## PF3D7_0829100, Coiled-coil domain-containing protein 124, putative in Plasmodium falciparum

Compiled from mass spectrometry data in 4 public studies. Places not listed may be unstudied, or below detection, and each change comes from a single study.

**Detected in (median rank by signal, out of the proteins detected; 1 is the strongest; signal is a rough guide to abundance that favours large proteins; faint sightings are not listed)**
- cultured cells	rank 1500 of 3800 (2 studies, 1200 to 1700)
- gametocytes	rank 2000 of 4700 (1 study)
- stage V gametocytes	rank 1600 of 2300 (1 study)
- asexual blood stage (Plasmodium falciparum with Homo sapiens)	rank 3200 of 5900 (1 study)

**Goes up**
- GID2 knockout vs wild type, in Plasmodium falciparum parasites in cultured human red blood cells, whole cell lysate: 1.6x (n=5)